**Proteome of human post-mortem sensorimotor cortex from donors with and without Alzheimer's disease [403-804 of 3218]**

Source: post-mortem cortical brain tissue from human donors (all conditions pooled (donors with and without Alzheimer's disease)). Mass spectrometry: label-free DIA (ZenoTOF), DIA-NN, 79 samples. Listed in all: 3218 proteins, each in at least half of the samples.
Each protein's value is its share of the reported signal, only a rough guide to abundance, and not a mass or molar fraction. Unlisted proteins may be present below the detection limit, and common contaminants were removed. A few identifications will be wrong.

Elongation factor 2 (EEF2) [P13639] | 0.035%
Protein-L-isoaspartate(D-aspartate) O-methyltransferase (PCMT1) [P22061] | 0.035%
Prenylcysteine oxidase 1 (PCYOX1) [Q9UHG3] | 0.035%
Sorcin (SRI) [P30626] | 0.035%
Phosphatidylinositol 5-phosphate 4-kinase type-2 alpha (PIP4K2A) [P48426] | 0.035%
Dynamin-3 (DNM3) [Q9UQ16] | 0.035%
Serine/arginine-rich splicing factor 3 (SRSF3) [P84103] | 0.035%
Actin-related protein 2/3 complex subunit 2 (ARPC2) [O15144] | 0.035%
Large ribosomal subunit protein uL15 (RPL27A) [P46776] | 0.035%
Dolichyl-diphosphooligosaccharide--protein glycosyltransferase subunit 1 (RPN1) [P04843] | 0.035%, found in 78 of 79
Clathrin light chain A (CLTA) [P09496] | 0.035%
Protein-arginine deiminase type-2 (PADI2) [Q9Y2J8] | 0.035%
Contactin-associated protein 1 (CNTNAP1) [P78357] | 0.035%
Tubulin beta-1 chain (TUBB1) [Q9H4B7] | 0.035%
Protein RUFY3 (RUFY3) [Q7L099] | 0.034%
T-complex protein 1 subunit eta (CCT7) [Q99832] | 0.034%
Ras-related protein Rab-7a (RAB7A) [P51149] | 0.034%
Alpha-centractin (ACTR1A) [P61163] | 0.034%
Complement component 1 Q subcomponent-binding protein, mitochondrial (C1QBP) [Q07021] | 0.034%
Cell adhesion molecule 2 (CADM2) [Q8N3J6] | 0.034%
Ubiquitin thioesterase OTUB1 (OTUB1) [Q96FW1] | 0.034%
Misshapen-like kinase 1 (MINK1) [Q8N4C8] | 0.033%
Complexin-2 (CPLX2) [Q6PUV4] | 0.033%
Dynamin-1-like protein (DNM1L) [O00429] | 0.033%
2-oxoglutarate dehydrogenase complex component E1 (OGDH) [Q02218] | 0.033%
Large ribosomal subunit protein uL24 (RPL26) [P61254] | 0.033%
Protein NDRG4 (NDRG4) [Q9ULP0] | 0.033%
Prelamin-A/C (LMNA) [P02545] | 0.033%
Small ribosomal subunit protein eS8 (RPS8) [P62241] | 0.033%
Heat shock-related 70 kDa protein 2 (HSPA2) [P54652] | 0.033%
Actin-related protein 2/3 complex subunit 4 (ARPC4) [P59998] | 0.033%
Phosphatidylinositol 5-phosphate 4-kinase type-2 beta (PIP4K2B) [P78356] | 0.033%
Complement C3 (C3) [P01024] | 0.033%
A-kinase anchor protein 12 (AKAP12) [Q02952] | 0.033%
Microtubule-associated protein 6 (MAP6) [Q96JE9] | 0.033%
Proline-rich transmembrane protein 2 (PRRT2) [Q7Z6L0] | 0.032%
Cell adhesion molecule 3 (CADM3) [Q8N126] | 0.032%
Elongation factor 1-beta (EEF1B2) [P24534] | 0.032%
T-complex protein 1 subunit epsilon (CCT5) [P48643] | 0.032%
Eukaryotic peptide chain release factor GTP-binding subunit ERF3A (GSPT1) [P15170] | 0.032%
Enolase-phosphatase E1 (ENOPH1) [Q9UHY7] | 0.032%
Glutathione S-transferase P (GSTP1) [P09211] | 0.032%
Ras-related protein Rab-5C (RAB5C) [P51148] | 0.032%
NADH dehydrogenase [ubiquinone] 1 alpha subcomplex subunit 8 (NDUFA8) [P51970] | 0.032%
Elongation factor 1-gamma (EEF1G) [P26641] | 0.032%
Proteasome subunit alpha type-4 (PSMA4) [P25789] | 0.032%
Splicing factor, proline- and glutamine-rich (SFPQ) [P23246] | 0.032%
Annexin A7 (ANXA7) [P20073] | 0.032%
Aldehyde dehydrogenase X, mitochondrial (ALDH1B1) [P30837] | 0.032%, found in 75 of 79
Guanine nucleotide-binding protein G(I)/G(S)/G(O) subunit gamma-3 (GNG3) [P63215] | 0.032%
Cytochrome c oxidase subunit 2 (MT-CO2) [P00403] | 0.031%
Solute carrier family 25 member 3 (SLC25A3) [Q00325] | 0.031%
UMP-CMP kinase (CMPK1) [P30085] | 0.031%
Myosin light polypeptide 6 (MYL6) [P60660] | 0.031%
Vesicle-associated membrane protein-associated protein A (VAPA) [Q9P0L0] | 0.031%
Hydroxyacyl-coenzyme A dehydrogenase, mitochondrial (HADH) [Q16836] | 0.031%
Peptidyl-prolyl cis-trans isomerase FKBP4 (FKBP4) [Q02790] | 0.031%
T-complex protein 1 subunit delta (CCT4) [P50991] | 0.031%
Septin-6 (SEPTIN6) [Q14141] | 0.031%
Cytochrome c1, heme protein, mitochondrial (CYC1) [P08574] | 0.031%
Immunoglobulin kappa constant (IGKC) [P01834] | 0.031%
Glutathione S-transferase Mu 3 (GSTM3) [P21266] | 0.031%
Gamma-adducin (ADD3) [Q9UEY8] | 0.031%
Heterogeneous nuclear ribonucleoprotein A3 (HNRNPA3) [P51991] | 0.031%
Vesicle-associated membrane protein 2 (VAMP2) [P63027] | 0.031%
V-type proton ATPase subunit C 1 (ATP6V1C1) [P21283] | 0.031%
Heterogeneous nuclear ribonucleoprotein R (HNRNPR) [O43390] | 0.031%
26S proteasome regulatory subunit 10B (PSMC6) [P62333] | 0.03%
Peptidyl-prolyl cis-trans isomerase B (PPIB) [P23284] | 0.03%
Pyruvate dehydrogenase protein X component, mitochondrial (PDHX) [O00330] | 0.03%
Cell division control protein 42 homolog (CDC42) [P60953] | 0.03%
KH domain-containing, RNA-binding, signal transduction-associated protein 3 (KHDRBS3) [O75525] | 0.03%, found in 78 of 79
F-actin-capping protein subunit alpha-2 (CAPZA2) [P47755] | 0.03%
Hsp90 co-chaperone Cdc37 (CDC37) [Q16543] | 0.03%
Heat shock protein 105 kDa (HSPH1) [Q92598] | 0.03%
Guanine nucleotide-binding protein G(s) subunit alpha isoforms short (GNAS) [P63092] | 0.03%
Protein bassoon (BSN) [Q9UPA5] | 0.03%
Synaptogyrin-3 (SYNGR3) [O43761] | 0.03%
F-actin-capping protein subunit beta (CAPZB) [P47756] | 0.03%
Ras-related protein Rab-11B (RAB11B) [Q15907] | 0.03%
Excitatory amino acid transporter 2 (SLC1A2) [P43004] | 0.03%
Acid ceramidase (ASAH1) [Q13510] | 0.03%
Nucleolin (NCL) [P19338] | 0.03%
Reticulon-3 (RTN3) [O95197] | 0.029%
Large ribosomal subunit protein uL4 (RPL4) [P36578] | 0.029%
Actin-related protein 2/3 complex subunit 3 (ARPC3) [O15145] | 0.029%
Calcium-dependent secretion activator 1 (CADPS) [Q9ULU8] | 0.029%
Guanine nucleotide-binding protein G(i) subunit alpha-1 (GNAI1) [P63096] | 0.029%
2,4-dienoyl-CoA reductase [(3E)-enoyl-CoA-producing], mitochondrial (DECR1) [Q16698] | 0.029%
Core histone macro-H2A.1 (MACROH2A1) [O75367] | 0.029%
Tubulin beta-2B chain (TUBB2B) [Q9BVA1] | 0.029%
ADP-ribosylation factor-like protein 3 (ARL3) [P36405] | 0.029%
Poly(rC)-binding protein 2 (PCBP2) [Q15366] | 0.029%
Apolipoprotein D (APOD) [P05090] | 0.029%
Alanine--tRNA ligase, cytoplasmic (AARS1) [P49588] | 0.029%
NAD(P)H-hydrate epimerase (NAXE) [Q8NCW5] | 0.029%
Clathrin light chain B (CLTB) [P09497] | 0.029%
NADH dehydrogenase [ubiquinone] 1 subunit C2 (NDUFC2) [O95298] | 0.029%
A-type potassium channel modulatory protein DPP6 (DPP6) [P42658] | 0.029%
Reticulon-1 (RTN1) [Q16799] | 0.029%
Oxidation resistance protein 1 (OXR1) [Q8N573] | 0.028%
Cell cycle exit and neuronal differentiation protein 1 (CEND1) [Q8N111] | 0.028%
Cofilin-2 (CFL2) [Q9Y281] | 0.028%
Galectin-1 (LGALS1) [P09382] | 0.028%
Endophilin-B2 (SH3GLB2) [Q9NR46] | 0.028%
6-phosphogluconate dehydrogenase, decarboxylating (PGD) [P52209] | 0.028%
PH and SEC7 domain-containing protein 3 (PSD3) [Q9NYI0] | 0.028%
Excitatory amino acid transporter 1 (SLC1A3) [P43003] | 0.028%, found in 78 of 79
Tubulin polymerization-promoting protein family member 3 (TPPP3) [Q9BW30] | 0.028%
Opioid-binding protein/cell adhesion molecule (OPCML) [Q14982] | 0.028%
Small ribosomal subunit protein uS5 (RPS2) [P15880] | 0.028%
Gamma-synuclein (SNCG) [O76070] | 0.028%
Gamma-soluble NSF attachment protein (NAPG) [Q99747] | 0.028%
Delta(3,5)-Delta(2,4)-dienoyl-CoA isomerase, mitochondrial (ECH1) [Q13011] | 0.028%
Sodium/potassium-transporting ATPase subunit alpha-2 (ATP1A2) [P50993] | 0.028%
Large ribosomal subunit protein eL34 (RPL34) [P49207] | 0.027%
Aldo-keto reductase family 1 member B1 (AKR1B1) [P15121] | 0.027%
Large ribosomal subunit protein eL27 (RPL27) [P61353] | 0.027%
Microtubule-associated protein 1 light chain 3 beta 2 (MAP1LC3B2) [A6NCE7] | 0.027%
FXYD domain-containing ion transport regulator 7 (FXYD7) [P58549] | 0.027%
Apolipoprotein A-I (APOA1) [P02647] | 0.027%, found in 78 of 79
Cytochrome c oxidase subunit 7A2-like, mitochondrial (COX7A2L) [O14548] | 0.027%
Catechol O-methyltransferase (COMT) [P21964] | 0.027%
Poly(rC)-binding protein 1 (PCBP1) [Q15365] | 0.027%
Toll-interacting protein (TOLLIP) [Q9H0E2] | 0.027%
Tyrosine-protein phosphatase non-receptor type substrate 1 (SIRPA) [P78324] | 0.027%
Reticulon-4 (RTN4) [Q9NQC3] | 0.027%
Cyclin-dependent kinase 5 (CDK5) [Q00535] | 0.027%
NADP-dependent malic enzyme, mitochondrial (ME3) [Q16798] | 0.027%
ATP-dependent RNA helicase DDX1 (DDX1) [Q92499] | 0.027%
Large ribosomal subunit protein eL8 (RPL7A) [P62424] | 0.027%
Prostaglandin E synthase 3 (PTGES3) [Q15185] | 0.027%
Small ribosomal subunit protein eS10 (RPS10) [P46783] | 0.027%
Disks large homolog 4 (DLG4) [P78352] | 0.027%
Rho guanine nucleotide exchange factor 7 (ARHGEF7) [Q14155] | 0.026%
Small ribosomal subunit protein uS9 (RPS16) [P62249] | 0.026%
cAMP-dependent protein kinase catalytic subunit alpha (PRKACA) [P17612] | 0.026%
Cytosolic 10-formyltetrahydrofolate dehydrogenase (ALDH1L1) [O75891] | 0.026%
Protein numb homolog (NUMB) [P49757] | 0.026%, found in 73 of 79
Serine/threonine-protein kinase PAK 1 (PAK1) [Q13153] | 0.026%
Small ribosomal subunit protein eS26 (RPS26) [P62854] | 0.026%
Small ribosomal subunit protein eS7 (RPS7) [P62081] | 0.026%
RNA-binding motif protein, X chromosome (RBMX) [P38159] | 0.026%
Catenin beta-1 (CTNNB1) [P35222] | 0.026%
Nucleosome assembly protein 1-like 1 (NAP1L1) [P55209] | 0.026%
Large ribosomal subunit protein eL13 (RPL13) [P26373] | 0.026%
14-3-3 protein theta (YWHAQ) [P27348] | 0.026%
Protein disulfide-isomerase (P4HB) [P07237] | 0.026%
Neural cell adhesion molecule L1 (L1CAM) [P32004] | 0.026%
Coronin-1A (CORO1A) [P31146] | 0.026%
Small ribosomal subunit protein eS24 (RPS24) [P62847] | 0.026%
Non-POU domain-containing octamer-binding protein (NONO) [Q15233] | 0.026%
Microtubule-associated protein RP/EB family member 2 (MAPRE2) [Q15555] | 0.026%
Amine oxidase [flavin-containing] A (MAOA) [P21397] | 0.026%
Small ribosomal subunit protein uS2 (RPSA) [P08865] | 0.026%
Electron transfer flavoprotein subunit beta (ETFB) [P38117] | 0.026%
Glucose-6-phosphate 1-dehydrogenase (G6PD) [P11413] | 0.026%
Small ribosomal subunit protein eS25 (RPS25) [P62851] | 0.026%
Cullin-associated NEDD8-dissociated protein 1 (CAND1) [Q86VP6] | 0.026%
Actin-related protein 3 (ACTR3) [P61158] | 0.025%
Nucleoside diphosphate kinase B (NME2) [P22392] | 0.025%
Large ribosomal subunit protein eL14 (RPL14) [P50914] | 0.025%
Hyaluronan and proteoglycan link protein 1 (HAPLN1) [P10915] | 0.025%
Basigin (BSG) [P35613] | 0.025%
Nascent polypeptide-associated complex subunit alpha, muscle-specific form (NACA) [E9PAV3] | 0.025%, found in 78 of 79
AP-2 complex subunit alpha-2 (AP2A2) [O94973] | 0.025%
Hydroxyacylglutathione hydrolase, mitochondrial (HAGH) [Q16775] | 0.025%
Solute carrier family 12 member 2 (SLC12A2) [P55011] | 0.025%
Anillin (ANLN) [Q9NQW6] | 0.025%
Heterogeneous nuclear ribonucleoprotein M (HNRNPM) [P52272] | 0.025%
Lon protease homolog, mitochondrial (LONP1) [P36776] | 0.025%
Small ribosomal subunit protein uS3 (RPS3) [P23396] | 0.025%
Synaptojanin-1 (SYNJ1) [O43426] | 0.025%
Dynactin subunit 1 (DCTN1) [Q14203] | 0.025%
Auxilin (DNAJC6) [O75061] | 0.025%
2-iminobutanoate/2-iminopropanoate deaminase (RIDA) [P52758] | 0.025%
Dual specificity mitogen-activated protein kinase kinase 1 (MAP2K1) [Q02750] | 0.025%
cAMP-dependent protein kinase type I-alpha regulatory subunit (PRKAR1A) [P10644] | 0.025%
Pyruvate carboxylase, mitochondrial (PC) [P11498] | 0.025%
F-box only protein 2 (FBXO2) [Q9UK22] | 0.025%
Large ribosomal subunit protein eL6 (RPL6) [Q02878] | 0.025%
Adenylyl cyclase-associated protein 2 (CAP2) [P40123] | 0.024%
Actin, alpha skeletal muscle (ACTA1) [P68133] | 0.024%
Stathmin (STMN1) [P16949] | 0.024%
Amine oxidase [flavin-containing] B (MAOB) [P27338] | 0.024%
Interleukin enhancer-binding factor 2 (ILF2) [Q12905] | 0.024%
Ubiquitin-ribosomal protein eS31 fusion protein (RPS27A) [P62979] | 0.024%
Small ribosomal subunit protein uS4 (RPS9) [P46781] | 0.024%
Phospholipid hydroperoxide glutathione peroxidase GPX4 (GPX4) [P36969] | 0.024%
Serine/threonine-protein phosphatase 2A catalytic subunit beta isoform (PPP2CB) [P62714] | 0.024%
Vacuolar protein sorting-associated protein 35 (VPS35) [Q96QK1] | 0.024%
Guanine nucleotide-binding protein G(I)/G(S)/G(O) subunit gamma-2 (GNG2) [P59768] | 0.024%
ATPase GET3 (GET3) [O43681] | 0.024%
Beta-actin-like protein 2 (ACTBL2) [Q562R1] | 0.024%
Tripartite motif-containing protein 2 (TRIM2) [Q9C040] | 0.024%
Actin nucleation-promoting factor WASL (WASL) [O00401] | 0.024%
Serine/threonine-protein kinase DCLK1 (DCLK1) [O15075] | 0.024%
ATP-citrate synthase (ACLY) [P53396] | 0.024%
Fructosamine-3-kinase (FN3K) [Q9H479] | 0.024%
14 kDa phosphohistidine phosphatase (PHPT1) [Q9NRX4] | 0.023%
Prostaglandin E synthase 2 (PTGES2) [Q9H7Z7] | 0.023%
Elongation factor G, mitochondrial (GFM1) [Q96RP9] | 0.023%
Small ribosomal subunit protein uS15 (RPS13) [P62277] | 0.023%
Obg-like ATPase 1 (OLA1) [Q9NTK5] | 0.023%
Cytoplasmic dynein 1 light intermediate chain 2 (DYNC1LI2) [O43237] | 0.023%
Guanine deaminase (GDA) [Q9Y2T3] | 0.023%
Transforming protein RhoA (RHOA) [P61586] | 0.023%
Large ribosomal subunit protein eL22 (RPL22) [P35268] | 0.023%
Sorting nexin-12 (SNX12) [Q9UMY4] | 0.023%
Serine/threonine-protein phosphatase 2A 55 kDa regulatory subunit B alpha isoform (PPP2R2A) [P63151] | 0.023%
Prostaglandin-H2 D-isomerase (PTGDS) [P41222] | 0.023%
Matrin-3 (MATR3) [P43243] | 0.023%
GTP:AMP phosphotransferase AK3, mitochondrial (AK3) [Q9UIJ7] | 0.023%
Mitochondrial import receptor subunit TOM70 (TOMM70) [O94826] | 0.023%
Endoplasmic reticulum resident protein 29 (ERP29) [P30040] | 0.023%
Dynactin subunit 3 (DCTN3) [O75935] | 0.023%
Immunoglobulin lambda constant 2 (IGLC2) [P0DOY2] | 0.023%
Proto-oncogene tyrosine-protein kinase Src (SRC) [P12931] | 0.023%, found in 77 of 79
Plasma membrane calcium-transporting ATPase 4 (ATP2B4) [P23634] | 0.023%
Heterochromatin protein 1-binding protein 3 (HP1BP3) [Q5SSJ5] | 0.022%
Synaptogyrin-1 (SYNGR1) [O43759] | 0.022%
Cullin-3 (CUL3) [Q13618] | 0.022%
Mitochondrial import inner membrane translocase subunit Tim9 (TIMM9) [Q9Y5J7] | 0.022%
Glutathione S-transferase Mu 2 (GSTM2) [P28161] | 0.022%
Myosin-10 (MYH10) [P35580] | 0.022%
Copine-6 (CPNE6) [O95741] | 0.022%
Adenylate kinase 4, mitochondrial (AK4) [P27144] | 0.022%
Coactosin-like protein (COTL1) [Q14019] | 0.022%
Septin-4 (SEPTIN4) [O43236] | 0.022%
Alcohol dehydrogenase class-3 (ADH5) [P11766] | 0.022%
Limbic system-associated membrane protein (LSAMP) [Q13449] | 0.022%
Abl interactor 2 (ABI2) [Q9NYB9] | 0.022%
Flotillin-2 (FLOT2) [Q14254] | 0.022%
Flavin reductase (NADPH) (BLVRB) [P30043] | 0.022%
Large ribosomal subunit protein uL23 (RPL23A) [P62750] | 0.022%
D-beta-hydroxybutyrate dehydrogenase, mitochondrial (BDH1) [Q02338] | 0.022%
Immunoglobulin heavy constant gamma 2 (IGHG2) [P01859] | 0.022%
Adenylate kinase isoenzyme 5 (AK5) [Q9Y6K8] | 0.022%
Phenylalanine--tRNA ligase beta subunit (FARSB) [Q9NSD9] | 0.022%
Neuronal growth regulator 1 (NEGR1) [Q7Z3B1] | 0.022%
Large ribosomal subunit protein uL6 (RPL9) [P32969] | 0.022%
TBC1 domain family member 24 (TBC1D24) [Q9ULP9] | 0.022%
Activator of 90 kDa heat shock protein ATPase homolog 1 (AHSA1) [O95433] | 0.022%
Copine-5 (CPNE5) [Q9HCH3] | 0.022%
Rho GDP-dissociation inhibitor 1 (ARHGDIA) [P52565] | 0.021%
Disintegrin and metalloproteinase domain-containing protein 23 (ADAM23) [O75077] | 0.021%
PRA1 family protein 3 (ARL6IP5) [O75915] | 0.021%
Ubiquitin-like protein NEDD8 (NEDD8) [Q15843] | 0.021%
NADH dehydrogenase [ubiquinone] 1 beta subcomplex subunit 1 (NDUFB1) [O75438] | 0.021%
Calcium/calmodulin-dependent protein kinase type II subunit delta (CAMK2D) [Q13557] | 0.021%
Drebrin (DBN1) [Q16643] | 0.021%
Lipoamide acyltransferase component of branched-chain alpha-keto acid dehydrogenase complex, mitochondrial (DBT) [P11182] | 0.021%
Neuronal cell adhesion molecule (NRCAM) [Q92823] | 0.021%
Small ribosomal subunit protein RACK1 (RACK1) [P63244] | 0.021%
Programmed cell death 6-interacting protein (PDCD6IP) [Q8WUM4] | 0.021%
Band 4.1-like protein 2 (EPB41L2) [O43491] | 0.021%
Synaptic vesicle glycoprotein 2A (SV2A) [Q7L0J3] | 0.021%
Elongin-C (ELOC) [Q15369] | 0.021%
NAD(P) transhydrogenase, mitochondrial (NNT) [Q13423] | 0.021%
Myosin-9 (MYH9) [P35579] | 0.021%
Small ribosomal subunit protein uS13 (RPS18) [P62269] | 0.021%
Protein kinase C beta type (PRKCB) [P05771] | 0.021%
Serotransferrin (TF) [P02787] | 0.021%
Dematin (DMTN) [Q08495] | 0.021%
Nucleosome assembly protein 1-like 4 (NAP1L4) [Q99733] | 0.021%
Calcium/calmodulin-dependent protein kinase type 1D (CAMK1D) [Q8IU85] | 0.021%
Peroxisomal multifunctional enzyme type 2 (HSD17B4) [P51659] | 0.021%
Translationally-controlled tumor protein (TPT1) [P13693] | 0.021%
Apolipoprotein E (APOE) [P02649] | 0.021%
X-ray repair cross-complementing protein 6 (XRCC6) [P12956] | 0.021%
CB1 cannabinoid receptor-interacting protein 1 (CNRIP1) [Q96F85] | 0.021%
Calmodulin-regulated spectrin-associated protein 3 (CAMSAP3) [Q9P1Y5] | 0.021%, found in 77 of 79
Small ribosomal subunit protein eS12 (RPS12) [P25398] | 0.021%
Glycerol-3-phosphate dehydrogenase 1-like protein (GPD1L) [Q8N335] | 0.021%
Small ribosomal subunit protein uS10 (RPS20) [P60866] | 0.02%
Hsc70-interacting protein (ST13) [P50502] | 0.02%
Phenylalanine--tRNA ligase alpha subunit (FARSA) [Q9Y285] | 0.02%
Large ribosomal subunit protein eL31 (RPL31) [P62899] | 0.02%
Glycerophosphocholine cholinephosphodiesterase ENPP6 (ENPP6) [Q6UWR7] | 0.02%
Aldo-keto reductase family 1 member A1 (AKR1A1) [P14550] | 0.02%
Large ribosomal subunit protein uL1 (RPL10A) [P62906] | 0.02%
Vacuolar protein sorting-associated protein 26B (VPS26B) [Q4G0F5] | 0.02%
X-ray repair cross-complementing protein 5 (XRCC5) [P13010] | 0.02%
Cytoplasmic FMR1-interacting protein 2 (CYFIP2) [Q96F07] | 0.02%
Heterogeneous nuclear ribonucleoprotein L (HNRNPL) [P14866] | 0.02%
Ras-related protein Rab-2A (RAB2A) [P61019] | 0.02%
Dynein light chain roadblock-type 1 (DYNLRB1) [Q9NP97] | 0.02%
Voltage-gated potassium channel subunit beta-2 (KCNAB2) [Q13303] | 0.02%
Plasma membrane calcium-transporting ATPase 1 (ATP2B1) [P20020] | 0.02%
Tubulin-folding cofactor B (TBCB) [Q99426] | 0.02%
Dynein light chain 1, cytoplasmic (DYNLL1) [P63167] | 0.02%
Actin-related protein 2/3 complex subunit 1A (ARPC1A) [Q92747] | 0.02%
Myosin regulatory light chain 12B (MYL12B) [O14950] | 0.02%
Ras-related protein Rap-2a (RAP2A) [P10114] | 0.02%
Single-stranded DNA-binding protein, mitochondrial (SSBP1) [Q04837] | 0.02%
Syntaxin-1A (STX1A) [Q16623] | 0.02%
LIM and SH3 domain protein 1 (LASP1) [Q14847] | 0.02%
Sarcoplasmic/endoplasmic reticulum calcium ATPase 2 (ATP2A2) [P16615] | 0.02%
Sorting nexin-3 (SNX3) [O60493] | 0.02%
Palmitoyl-protein thioesterase 1 (PPT1) [P50897] | 0.019%
L-xylulose reductase (DCXR) [Q7Z4W1] | 0.019%
Plasma membrane calcium-transporting ATPase 2 (ATP2B2) [Q01814] | 0.019%
Copine-3 (CPNE3) [O75131] | 0.019%
Histidine--tRNA ligase, cytoplasmic (HARS1) [P12081] | 0.019%
Actin-related protein 2 (ACTR2) [P61160] | 0.019%
Protein phosphatase 1 regulatory subunit 7 (PPP1R7) [Q15435] | 0.019%
Small ribosomal subunit protein eS1 (RPS3A) [P61247] | 0.019%
Serine/arginine-rich splicing factor 7 (SRSF7) [Q16629] | 0.019%
Amino acid transporter heavy chain SLC3A2 (SLC3A2) [P08195] | 0.019%
Synaptopodin (SYNPO) [Q8N3V7] | 0.019%
ATPase family AAA domain-containing protein 3A (ATAD3A) [Q9NVI7] | 0.019%
3-hydroxyacyl-CoA dehydrogenase type-2 (HSD17B10) [Q99714] | 0.019%
Mitochondrial glutamate carrier 1 (SLC25A22) [Q9H936] | 0.019%
Mitochondrial import inner membrane translocase subunit Tim13 (TIMM13) [Q9Y5L4] | 0.019%
Alpha-1-syntrophin (SNTA1) [Q13424] | 0.019%
Solute carrier family 12 member 5 (SLC12A5) [Q9H2X9] | 0.019%
Nucleosome assembly protein 1-like 5 (NAP1L5) [Q96NT1] | 0.019%
Platelet-activating factor acetylhydrolase IB subunit alpha2 (PAFAH1B2) [P68402] | 0.019%
Vacuolar protein sorting-associated protein 26A (VPS26A) [O75436] | 0.019%
Tropomyosin alpha-3 chain (TPM3) [P06753] | 0.019%
Large ribosomal subunit protein uL10 (RPLP0) [P05388] | 0.019%
Spectrin beta chain, non-erythrocytic 2 (SPTBN2) [O15020] | 0.019%
Kinesin heavy chain isoform 5C (KIF5C) [O60282] | 0.019%
Glycogen phosphorylase, muscle form (PYGM) [P11217] | 0.019%
Large ribosomal subunit protein uL5 (RPL11) [P62913] | 0.019%
Kinesin light chain 1 (KLC1) [Q07866] | 0.019%
NADP-dependent malic enzyme (ME1) [P48163] | 0.019%
Serine/threonine-protein phosphatase PP1-beta catalytic subunit (PPP1CB) [P62140] | 0.019%
Lambda-crystallin homolog (CRYL1) [Q9Y2S2] | 0.019%
Glutathione peroxidase 1 (GPX1) [P07203] | 0.019%
Proteasome subunit beta type-6 (PSMB6) [P28072] | 0.019%
Large ribosomal subunit protein eL24 (RPL24) [P83731] | 0.018%
Fatty acid synthase (FASN) [P49327] | 0.018%
MICOS complex subunit MIC26 (APOO) [Q9BUR5] | 0.018%
Synaptic vesicle membrane protein VAT-1 homolog (VAT1) [Q99536] | 0.018%
Alpha-aminoadipic semialdehyde dehydrogenase (ALDH7A1) [P49419] | 0.018%
C-1-tetrahydrofolate synthase, cytoplasmic (MTHFD1) [P11586] | 0.018%
Synapsin-3 (SYN3) [O14994] | 0.018%
Protein CutA (CUTA) [O60888] | 0.018%
Propionyl-CoA carboxylase alpha chain, mitochondrial (PCCA) [P05165] | 0.018%
NEDD8-conjugating enzyme Ubc12 (UBE2M) [P61081] | 0.018%
TOM1-like protein 2 (TOM1L2) [Q6ZVM7] | 0.018%
Protein PALS2 (PALS2) [Q9NZW5] | 0.018%
Unconventional myosin-Va (MYO5A) [Q9Y4I1] | 0.018%
Uncharacterized protein KIAA0513 (KIAA0513) [O60268] | 0.018%
Calcium-binding protein 39 (CAB39) [Q9Y376] | 0.018%
Microtubule-associated protein RP/EB family member 1 (MAPRE1) [Q15691] | 0.018%
Heterogeneous nuclear ribonucleoprotein H3 (HNRNPH3) [P31942] | 0.018%
Opalin (OPALIN) [Q96PE5] | 0.018%
1-phosphatidylinositol 4,5-bisphosphate phosphodiesterase beta-1 (PLCB1) [Q9NQ66] | 0.018%
Gamma-aminobutyric acid receptor subunit alpha-1 (GABRA1) [P14867] | 0.018%, found in 68 of 79
Phosphoserine aminotransferase (PSAT1) [Q9Y617] | 0.018%
PHD finger protein 24 (PHF24) [Q9UPV7] | 0.018%
Calpain small subunit 1 (CAPNS1) [P04632] | 0.018%
UPF0696 protein C11orf68 (C11orf68) [Q9H3H3] | 0.018%, found in 71 of 79
Large ribosomal subunit protein eL33 (RPL35A) [P18077] | 0.018%
Glyoxylate reductase/hydroxypyruvate reductase (GRHPR) [Q9UBQ7] | 0.018%
Protein NipSnap homolog 3A (NIPSNAP3A) [Q9UFN0] | 0.018%
Protein lin-7 homolog A (LIN7A) [O14910] | 0.018%
BTB/POZ domain-containing protein KCTD12 (KCTD12) [Q96CX2] | 0.018%
Cysteine-rich protein 2 (CRIP2) [P52943] | 0.018%
Large ribosomal subunit protein uL2 (RPL8) [P62917] | 0.018%
Rabphilin-3A (RPH3A) [Q9Y2J0] | 0.018%
Cytoplasmic dynein 1 intermediate chain 2 (DYNC1I2) [Q13409] | 0.018%
Breast carcinoma-amplified sequence 1 (BCAS1) [O75363] | 0.018%, found in 78 of 79
ATP synthase F(0) complex subunit k, mitochondrial (ATP5MK) [Q96IX5] | 0.018%
Small ribosomal subunit protein eS28 (RPS28) [P62857] | 0.018%
Constitutive coactivator of PPAR-gamma-like protein 1 (FAM120A) [Q9NZB2] | 0.018%
Ubiquitin-conjugating enzyme E2 L3 (UBE2L3) [P68036] | 0.018%
Four and a half LIM domains protein 1 (FHL1) [Q13642] | 0.018%
Heat shock 70 kDa protein 4L (HSPA4L) [O95757] | 0.018%
Large ribosomal subunit protein eL36 (RPL36) [Q9Y3U8] | 0.018%
ADP-ribosylation factor-like protein 8B (ARL8B) [Q9NVJ2] | 0.018%
Protein FAM162A (FAM162A) [Q96A26] | 0.018%
Peroxiredoxin-like 2A (PRXL2A) [Q9BRX8] | 0.018%
Large ribosomal subunit protein uL14 (RPL23) [P62829] | 0.018%
Hyaluronan and proteoglycan link protein 4 (HAPLN4) [Q86UW8] | 0.018%
TSC22 domain family protein 1 (TSC22D1) [Q15714] | 0.018%
Oligodendrocyte-myelin glycoprotein (OMG) [P23515] | 0.017%
Epoxide hydrolase 1 (EPHX1) [P07099] | 0.017%
Leucine-rich repeat LGI family member 3 (LGI3) [Q8N145] | 0.017%
Large ribosomal subunit protein P2 (RPLP2) [P05387] | 0.017%
Large ribosomal subunit protein uL16 (RPL10) [P27635] | 0.017%
NADH dehydrogenase [ubiquinone] flavoprotein 3, mitochondrial (NDUFV3) [P56181] | 0.017%
Rho-associated protein kinase 2 (ROCK2) [O75116] | 0.017%
Elongin-B (ELOB) [Q15370] | 0.017%
Cysteine desulfurase (NFS1) [Q9Y697] | 0.017%
Myotubularin-related protein 5 (SBF1) [O95248] | 0.017%
GTP-binding protein Di-Ras1 (DIRAS1) [O95057] | 0.017%
Pyrroline-5-carboxylate reductase 3 (PYCR3) [Q53H96] | 0.017%, found in 78 of 79
Calnexin (CANX) [P27824] | 0.017%
Regulator of G-protein signaling 7 (RGS7) [P49802] | 0.017%
Eukaryotic translation initiation factor 4H (EIF4H) [Q15056] | 0.017%
Homer protein homolog 1 (HOMER1) [Q86YM7] | 0.017%
Glyceraldehyde-3-phosphate dehydrogenase, testis-specific (GAPDHS) [O14556] | 0.017%
Annexin A2 (ANXA2) [P07355] | 0.017%
Membrane-associated progesterone receptor component 1 (PGRMC1) [O00264] | 0.017%
Endophilin-A3 (SH3GL3) [Q99963] | 0.017%
Heat shock 70 kDa protein 4 (HSPA4) [P34932] | 0.017%
Alpha-actinin-4 (ACTN4) [O43707] | 0.017%
Phosphatidylinositol 5-phosphate 4-kinase type-2 gamma (PIP4K2C) [Q8TBX8] | 0.017%
Lamin-B2 (LMNB2) [Q03252] | 0.017%